Proteins co-purifying with GFP-tagged SUT-1 from RNase-treated C. elegans embryo extracts

SUT-1 is a nematode protein that associates with SNA-3 and the SmY RNAs and is implicated in spliced leader trans-splicing. Embryo extracts from a strain carrying GFP-tagged SUT-1 were treated with RNase before immunoprecipitation with anti-GFP nanobody beads or with plain agarose beads as the background control. The RNase step is intended to remove associations bridged by RNA.

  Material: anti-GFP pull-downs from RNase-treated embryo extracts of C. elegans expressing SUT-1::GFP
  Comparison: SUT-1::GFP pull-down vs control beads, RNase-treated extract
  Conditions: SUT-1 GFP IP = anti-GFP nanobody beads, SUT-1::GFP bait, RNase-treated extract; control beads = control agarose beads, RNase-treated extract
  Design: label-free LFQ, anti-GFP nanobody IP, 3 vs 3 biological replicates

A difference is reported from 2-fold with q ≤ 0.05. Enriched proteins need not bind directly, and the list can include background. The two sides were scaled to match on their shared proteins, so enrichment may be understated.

Of 76 proteins tested, 29 were enriched.

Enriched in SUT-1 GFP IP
Symbol	Description	Factor	Consistent replicates
C23G10.8	NADAR domain-containing protein	71-fold	3/3
rps-8	Small ribosomal subunit protein eS8	56-fold	3/3
tiar-2	TIA-1/TIAL RNA binding protein homolog	35-fold	3/3
sut-1	SUppressor of Tau pathology	22-fold	3/3
snr-3	Probable small nuclear ribonucleoprotein Sm D1	19-fold	3/3
rpl-4	Large ribosomal subunit protein uL4	16-fold	3/3
rps-5	Small ribosomal subunit protein uS7	9.5-fold	3/3
rpl-7A	Large ribosomal subunit protein eL8	9.2-fold	3/3
rpl-7	Large ribosomal subunit protein uL30	9.1-fold	3/3
rplp-1	Large ribosomal subunit protein P1	8.5-fold	3/3
rps-3A	Small ribosomal subunit protein eS1	7.9-fold	3/3
rps-2	Small ribosomal subunit protein uS5	7.8-fold	3/3
rpl-10a	Large ribosomal subunit protein uL1	7.3-fold	3/3
rla-2	60S acidic ribosomal protein P2	6.4-fold	3/3
rpl-18	Large ribosomal subunit protein eL18	6.2-fold	3/3
rps-23	Small ribosomal subunit protein uS12	5.4-fold	3/3
rpl-11.1/rpl-11.2	Large ribosomal subunit protein uL5A	5.2-fold	3/3
rps-7	Small ribosomal subunit protein eS7	5.2-fold	3/3
rpl-18A	Large ribosomal subunit protein eL20	3.8-fold	3/3

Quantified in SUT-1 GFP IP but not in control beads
Gene name	Protein name	Replicates detected
snr-6	Probable small nuclear ribonucleoprotein E	3/3
snr-5	Probable small nuclear ribonucleoprotein F	3/3
snr-2	Probable small nuclear ribonucleoprotein-associated protein B	3/3
srrt-1	Serrate RNA effector molecule homolog	3/3
snr-1	Small nuclear ribonucleoprotein Sm D3	3/3
snr-4	Probable small nuclear ribonucleoprotein Sm D2	3/3
rpl-13	Large ribosomal subunit protein eL13	3/3
ncbp-1	Nuclear cap-binding protein subunit 1	3/3
rps-9	Small ribosomal subunit protein uS4	3/3
sna-2	Small Nuclear RNA (snRNA) Associated protein	3/3

The NADAR-domain protein C23G10.8, several Sm proteins, cap-binding protein NCBP-1 and SRRT-1 still co-purify with SUT-1 after RNase digestion. The SL1 snRNP protein SNA-2 is also detected only with the bait. Many ribosomal proteins remain enriched, so their association is not fully removed by the RNase step.